vps13d Intermembrane lipid transfer protein VPS13D isoform X2 in Danio rerio

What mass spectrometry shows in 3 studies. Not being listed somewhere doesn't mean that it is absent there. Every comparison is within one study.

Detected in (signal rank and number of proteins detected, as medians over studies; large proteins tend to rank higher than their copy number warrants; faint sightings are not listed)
• embryo | #400 of 1500 (1 study)
• sperm | #2300 of 4700 (1 study)
• ventricle | #3500 of 5000 (1 study)